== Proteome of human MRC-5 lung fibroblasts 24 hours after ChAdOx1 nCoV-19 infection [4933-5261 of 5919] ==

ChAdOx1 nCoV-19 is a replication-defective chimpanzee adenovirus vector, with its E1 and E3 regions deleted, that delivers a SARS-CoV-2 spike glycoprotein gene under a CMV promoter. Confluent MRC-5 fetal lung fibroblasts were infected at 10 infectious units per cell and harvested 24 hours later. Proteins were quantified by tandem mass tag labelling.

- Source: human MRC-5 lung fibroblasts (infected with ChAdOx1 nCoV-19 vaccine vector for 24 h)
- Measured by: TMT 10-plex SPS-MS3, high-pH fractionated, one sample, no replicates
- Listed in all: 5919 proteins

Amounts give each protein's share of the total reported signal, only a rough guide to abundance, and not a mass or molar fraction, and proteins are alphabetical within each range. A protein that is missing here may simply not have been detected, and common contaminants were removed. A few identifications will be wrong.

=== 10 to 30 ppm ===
- AATF
- ABCA2
- ABCC5
- ABHD11
- ACADS
- ACOX2
- AGAP3
- AGTRAP
- AK4
- AK6
- ALG12
- ALKBH4
- ALKBH6
- ALPK2
- AMDHD2
- ANKRD35
- AOX1
- APBA2
- APBA3
- APBB2
- APC
- APPBP2
- APTX
- AQR
- ARB2A
- ARHGAP22
- ARID5B
- ARL2BP
- ASB6
- ASH1L
- ATP8B1
- AZI2
- BAG1
- BCAR3
- BID
- BLZF1
- BOD1
- BPGM
- BRWD1
- BTBD1
- BTN3A1
- C15orf40
- C1orf122
- CA13
- CABP7
- CASTOR2
- CCBE1
- CCDC134
- CCDC68
- CDC42EP5
- CENPB
- CENPE
- CENPV
- CEP112
- CEP43
- CGGBP1
- CHD8
- CHN1
- CIAO2B
- CKAP2
- CLASRP
- CLEC14A
- CLIP2
- CMC4
- CNTN1
- COIL
- COL15A1
- COMMD7
- COPRS
- COX17
- CRNKL1
- CSNK1G3
- CTTNBP2
- CYBRD1
- DCLK1
- DENND1A
- DGKQ
- DHRS3
- DMAC2
- DMPK
- DNAAF9
- DNAL1
- DPH6
- DPY30
- DUOX1
- DUS2
- DUSP23
- DVL3
- DYNC2LI1
- EEF1D
- EFS
- EPHB4
- ERAL1
- ERCC1
- ERG28
- EVL
- F8A1
- FAM89A
- FAM8A1
- FAR1
- FERMT1
- FGF2
- FNIP1
- FOSL1
- FOXRED1
- GBA2
- GFM2
- GGA2
- GNB1L
- GON7
- GPR108
- GPR180
- GTF2E1
- HSD17B7
- IFIT1
- IFT140
- IFT22
- IFT70A
- IMP3
- INPP5A
- INPP5F
- ITPKC
- JPH2
- JTB
- JUND
- KDELR3
- KDM3A
- KLHL42
- LACC1
- LAPTM4A
- LIN7A
- LMO7
- LONP2
- LPXN
- LRP10
- LRRC41
- LUM
- LZTS2
- MAN2A2
- MAP3K4
- MAP3K5
- MAP4
- MARVELD1
- MAST2
- MATN2
- MCUB
- ME3
- MED30
- MEGF8
- METTL2B
- MICA
- MLLT1
- MLYCD
- MMTAG2
- MPG
- MPHOSPH6
- MPV17L2
- MRFAP1
- MRPL14
- MRPL35
- MRPS28
- MTCL2
- MYH14
- MYH3
- MYO5C
- NDUFC1
- NEPRO
- NFATC4
- NFKBIB
- NHEJ1
- NKAP
- NLGN2
- NOL3
- NOMO2
- NPEPL1
- NSUN4
- NTN4
- NUS1
- OCIAD2
- OGFOD3
- OPA3
- ORC4
- ORMDL3
- PACS2
- PAPPA
- PARVB
- PDK1
- PDZD8
- PET100
- PGAP4
- PGS1
- PHACTR4
- PHF1
- PKP4
- PLEKHM3
- PNMA1
- POLD3
- POLR1D
- POLR1E
- POLR1G
- POLR3E
- PPOX
- PPP1R11
- PPP1R13L
- PPP1R14A
- PQBP1
- PRKAR1B
- PRKCE
- PRXL2A
- PSMB10
- PSMG4
- PTBP3
- PTDSS2
- PTX3
- PYROXD1
- R3HCC1L
- RAP2C
- RASSF3
- RBM33
- RCBTB1
- RCC1L
- RELB
- REPIN1
- RGCC
- RGP1
- RIOK1
- RNF146
- RNF149
- RNF175
- RNF7
- RPP25L
- RSL24D1
- RWDD3
- S100A4
- SDC1
- SDCCAG8
- SDHAF4
- SDR39U1
- SEMA3A
- SERPINB9
- SETD2
- SFN
- SIX4
- SLC16A2
- SLC26A2
- SLC26A6
- SLC31A1
- SLC35B1
- SLC39A13
- SLC41A3
- SLC5A3
- SLC5A6
- SLFN11
- SLX9
- SMARCA2
- SMARCB1
- SMC5
- SNRPD1
- SPC25
- SPG21
- SRCAP
- SSNA1
- STEEP1
- STX10
- SVIP
- TACC3
- TACO1
- TAGLN3
- TARS2
- TBC1D20
- TBC1D22A
- TBC1D7
- TBPL1
- TFDP1
- TGFBR1
- TIMM21
- TK2
- TMEM104
- TMEM167B
- TMEM176B
- TMEM181
- TMEM59
- TMSB15C
- TNFRSF12A
- TNFRSF1A
- TOE1
- TRAM2
- TRIM27
- TRIM46
- TRIM65
- TSPYL2
- TSR2
- TTC21B
- TTC3
- TTC9C
- TVP23C
- TXNDC15
- UBE2D1
- UBE2F
- UBE2J2
- UBE2S
- UBL3
- UCK2
- UHRF2
- UMAD1
- USP9Y
- UTP18
- VARS2
- VHL
- VMA12
- VMP1
- WDR33
- WDR4
- WDR73
- WWC1
- XXYLT1
- XYLT1
- ZC3H13
- ZCCHC3
- ZFAND1
- ZFAND5
- ZFTRAF1
- ZGPAT
- ZNF136
- ZNF148
- ZNF431
- ZNF706
- ZSWIM8
- ZYG11B